**Mus musculus Oga Protein O-GlcNAcase (entries 1 to 164 of 329)**

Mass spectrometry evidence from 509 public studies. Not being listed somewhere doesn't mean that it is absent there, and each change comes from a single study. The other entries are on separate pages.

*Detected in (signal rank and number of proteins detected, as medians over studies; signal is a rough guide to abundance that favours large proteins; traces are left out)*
• mini-oocytes: no. 120 of 6000 (1 study)
• embryo head: no. 320 of 7400 (1 study)
• γδT17 cells: no. 350 of 6100 (1 study)
• B16 cells: no. 440 of 5600 (1 study)
• lens fiber cells: no. 330 of 2300 (1 study)
• MH22a cells: no. 560 of 6300 (1 study)
• cortical neurons: no. 570 of 5100 (8 studies, middle half 360 to 740)
• pluripotent stem cells: no. 700 of 7000 (1 study)
• embryonic cerebral cortex: no. 690 of 6200 (2 studies, 410 to 960)
• thalamus: no. 820 of 8800 (1 study)
• NSC-34 cells: no. 730 of 6300 (1 study)
• lymph node T cells: no. 800 of 7000 (1 study)
• hippocampal neurons: no. 880 of 7300 (2 studies, 840 to 910)
• primary neurons: no. 980 of 9200 (1 study)
• B16-F10 cells: no. 900 of 7400 (1 study)
• primary myoblasts: no. 860 of 6000 (1 study)
• inhibitory forebrain neurons: no. 700 of 3800 (1 study)
• lung adenocarcinoma cells: no. 850 of 5500 (1 study)
• MIN6 cells: no. 1100 of 8300 (1 study)
• KPK cells: no. 700 of 3700 (1 study)
• prefrontal cortex: no. 870 of 5600 (4 studies, 620 to 2200)
• activated splenocytes: no. 840 of 5000 (1 study)
• nucleus pulposus: no. 780 of 4300 (1 study)
• lens: no. 660 of 3100 (2 studies, 660 to 680)
• muscle stem cells: no. 1000 of 6900 (1 study)
• posterior presomitic mesoderm: no. 1100 of 7400 (1 study)
• anterior presomitic mesoderm: no. 1100 of 7500 (1 study)
• somites: no. 1100 of 7500 (1 study)
• spermatogonia: no. 990 of 5900 (2 studies, 830 to 1200)
• retinal progenitor cells: no. 940 of 4700 (1 study)
• nucleus accumbens: no. 1000 of 5400 (1 study)
• neocortex: no. 1000 of 5100 (1 study)
• LLC cells: no. 1100 of 5500 (1 study)
• spinal cord stem cell cultures: no. 1000 of 4900 (1 study)
• neural progenitor cells: no. 1000 of 4600 (2 studies, 730 to 1400)
• podocytes: no. 1300 of 7400 (1 study)
• ML-1 cells: no. 1300 of 7000 (1 study)
• hepatoma cells: no. 1500 of 8600 (1 study)
• dentate gyrus: no. 990 of 3800 (2 studies, 800 to 1200)
• tenocytes: no. 1300 of 6200 (1 study)
• cortical astrocytes: no. 1300 of 6500 (1 study)
• neuroblastoma tumor: no. 1600 of 8200 (2 studies, 1500 to 1600)
• forebrain: no. 1500 of 7600 (1 study)
• Th2 cells: no. 1500 of 7200 (2 studies, 920 to 2000)
• induced regulatory T cells: no. 1100 of 3800 (1 study)
• full-grown oocytes: no. 1100 of 3800 (2 studies, 660 to 1600)
• cultured hippocampal neurons: no. 1200 of 4400 (1 study)
• cortical cultures: no. 1200 of 4200 (1 study)
• cytotoxic T cells: no. 1500 of 6600 (5 studies, 1400 to 1600)
• striatum: no. 1400 of 5700 (7 studies, 790 to 2100)
• forebrain excitatory neurons: no. 1300 of 4700 (1 study)
• NIH-3T3 cells: no. 1300 of 4600 (8 studies, middle half 920 to 1500)
• small cell lung cancer cells: no. 1500 of 5700 (1 study)
• spinal cord neural stem cells: no. 1400 of 5400 (1 study)
• cortex: no. 1300 of 4200 (3 studies, 950 to 1600)
• mIMCD-3 cells: no. 1400 of 5100 (2 studies, 1200 to 1500)
• cortical cultures (Mus musculus with Human alphaherpesvirus 1): no. 1300 of 4100 (1 study)
• MutuDC cells: no. 1600 of 6400 (1 study)
• brain: no. 1400 of 5100 (43 studies, middle half 1100 to 1700)
• thymus: no. 1800 of 7800 (3 studies, 1200 to 2200)
• olfactory bulb: no. 1200 of 3600 (3 studies, 920 to 1300)
• frontal cortex: no. 1500 of 5400 (2 studies, 1200 to 1700)
• hippocampal slice culture: no. 840 of 1800 (1 study)
• gastruloids: no. 1400 of 5000 (1 study)
• head: no. 1600 of 5800 (1 study)
• Ba/F3 cells: no. 1500 of 4900 (3 studies, 1200 to 1500)
• corpus callosum: no. 1500 of 5100 (2 studies, 1300 to 1700)
• neural stem cells: no. 1300 of 4000 (3 studies, 1000 to 1400)
• T cells: no. 1700 of 6100 (3 studies, 1600 to 1900)
• activated B cells: no. 1900 of 7800 (2 studies, 1400 to 2400)
• embryo: no. 1600 of 5400 (2 studies, 1500 to 1700)
• embryonic stem cells: no. 1600 of 5000 (24 studies, middle half 1400 to 1900)
• cerebral cortex: no. 1500 of 4800 (14 studies, middle half 1100 to 2000)
• sciatic nerve: no. 1800 of 6400 (5 studies, 970 to 3100)
• colon epithelial cells: no. 1800 of 6800 (3 studies, 990 to 2800)
• T-cell blasts: no. 1400 of 4100 (1 study)
• neural retina: no. 1800 of 6200 (2 studies, 1400 to 2100)
• cortico-hippocampal neurons: no. 1400 of 3800 (1 study)
• hypothalamus: no. 1800 of 6200 (6 studies, 760 to 2500)
• kidney medullary cells: no. 1500 of 4200 (1 study)
• IMG microglial cells: no. 2000 of 7700 (2 studies, 1600 to 2500)
• CD8+ T cells: no. 1900 of 6600 (13 studies, middle half 1800 to 2200)
• iKras PDAC cells: no. 1700 of 5100 (1 study)
• hippocampus: no. 1600 of 4500 (37 studies, middle half 1100 to 1800)
• LM3 cells: no. 1800 of 5800 (1 study)
• spermatocytes: no. 2000 of 7000 (1 study)
• B cells: no. 2000 of 6800 (2 studies, 480 to 3400)
• CT26 cells: no. 1100 of 2100 (1 study)
• Hepa 1-6 cells: no. 2100 of 7800 (1 study)
• blood progenitor cells: no. 2200 of 8300 (1 study)
• brainstem: no. 1800 of 5000 (2 studies, 1500 to 2000)
• dentate gyrus granule cell layer: no. 1500 of 3700 (1 study)
• retina: no. 1700 of 4500 (9 studies, middle half 1200 to 2000)
• C2C12 cells: no. 2000 of 6100 (2 studies, 1400 to 2500)
• Th17 cells: no. 1700 of 4600 (2 studies, 1000 to 2400)
• embryonic fibroblasts: no. 2000 of 5900 (22 studies, middle half 1500 to 2400)
• KP-1 cells: no. 1500 of 3600 (1 study)
• oocytes: no. 1800 of 4700 (2 studies)
• AML12 cells: no. 1600 of 4100 (3 studies, 1200 to 1700)
• spinal cord: no. 1500 of 3400 (4 studies, 1100 to 1900)
• bone marrow-derived dendritic cells: no. 1300 of 2600 (1 study)
• heart left ventricle: no. 1800 of 4600 (4 studies, 1100 to 2300)
• medial prefrontal cortex: no. 1300 of 2400 (1 study)
• macrophages: no. 2000 of 5500 (2 studies, 1800 to 2100)
• BMA3.1A7 cells: no. 2000 of 5500 (1 study)
• lung neutrophils: no. 1700 of 4200 (1 study)
• reticulocytes: no. 1300 of 2500 (1 study)
• leukemia stem cells: no. 2100 of 6100 (2 studies, 2000 to 2200)
• Pfa1 cells: no. 1700 of 4100 (1 study)
• CGR8 cells: no. 2100 of 6000 (1 study)
• lung fibroblasts: no. 2300 of 7100 (1 study)
• Neuro-2a cells: no. 2300 of 6900 (3 studies, 2300 to 4000)
• CD4+ T cells: no. 2300 of 7100 (7 studies, 1400 to 4100)
• MEF cells: no. 2000 of 5100 (1 study)
• cardiac outflow tract: no. 2200 of 6200 (1 study)
• cerebellum: no. 2100 of 5700 (8 studies, middle half 1900 to 2300)
• hippocampal CA pyramidal cell layer: no. 1700 of 3800 (1 study)
• ovary: no. 2400 of 6900 (2 studies, 2200 to 2600)
• dorsal root ganglion: no. 2600 of 7900 (3 studies, 1400 to 3200)
• ventral tegmental area: no. 1700 of 3200 (1 study)
• naive CD4+ T cells: no. 2000 of 4200 (2 studies, 1600 to 2300)
• blood plasma: no. 1500 of 2400 (1 study)
• bone marrow pro/pre-B cells: no. 2000 of 4200 (1 study)
• pericytes: no. 2200 of 5000 (1 study)
• peritoneal mast cells: no. 2200 of 4700 (1 study)
• paw skin: no. 2600 of 6900 (2 studies, 2500 to 2800)
• natural killer cells: no. 2200 of 4600 (2 studies, 2000 to 2300)
• 3T3-L1 adipocytes: no. 1700 of 3000 (1 study)
• mixed forebrain culture: no. 1900 of 3300 (1 study)
• activated T cells: no. 1500 of 2300 (1 study)
• thoracic aorta: no. 2900 of 7900 (1 study)
• N9 microglia: no. 2600 of 6300 (1 study)
• colon: no. 2800 of 7500 (5 studies, 1500 to 4300)
• MII oocytes: no. 2400 of 5200 (2 studies, 2100 to 2700)
• fibroblasts: no. 2600 of 6400 (2 studies, 2100 to 3100)
• testis: no. 2900 of 7800 (4 studies, 2000 to 4100)
• Hoxb8 progenitor cells: no. 2300 of 4800 (1 study)
• distal colon: no. 2600 of 6000 (1 study)
• morula: no. 2200 of 4300 (2 studies)
• kidney: no. 2600 of 6200 (14 studies, middle half 2400 to 3100)
• cancer-associated fibroblasts: no. 2500 of 5500 (1 study)
• circle of Willis: no. 2100 of 4000 (1 study)
• lung: no. 2700 of 6500 (12 studies, middle half 2500 to 3800)
• pancreatic islets: no. 2800 of 7200 (4 studies, 1900 to 3600)
• proximal colon: no. 2600 of 5900 (1 study)
• bone marrow-derived dendritic cells (Mus musculus with Murine coronavirus): no. 1700 of 2600 (1 study)
• soleus muscle: no. 2400 of 5100 (2 studies, 1900 to 3000)
• astrocytes: no. 2800 of 6800 (2 studies, 2300 to 3300)
• right ventricle: no. 2400 of 4900 (3 studies, 2200 to 2700)
• left ventricle: no. 2400 of 4900 (4 studies, 2100 to 2700)
• visceral adipose tissue: no. 2700 of 6400 (2 studies, 1900 to 3600)
• late 1-cell embryo: no. 2500 of 5200 (2 studies, 2000 to 3000)
• mast cells: no. 2800 of 6600 (1 study)
• calvarial osteoblasts: no. 2400 of 4800 (1 study)
• bone marrow-derived macrophages: no. 2700 of 6200 (7 studies, 1800 to 3300)
• midbrain: no. 2500 of 5100 (1 study)
• pancreatic cancer organoids: no. 2500 of 5100 (1 study)
• glomeruli: no. 3500 of 9700 (1 study)
• Pfa1 embryonic fibroblasts: no. 1800 of 2800 (1 study)
• RAW264.7 cells: no. 2600 of 5300 (3 studies, 2100 to 2800)
• ileum: no. 2800 of 6100 (1 study)
• muscle: no. 2100 of 3500 (1 study)
• preMegE bone marrow progenitors: no. 2300 of 4200 (1 study)
• E0771 cells: no. 2800 of 6000 (1 study)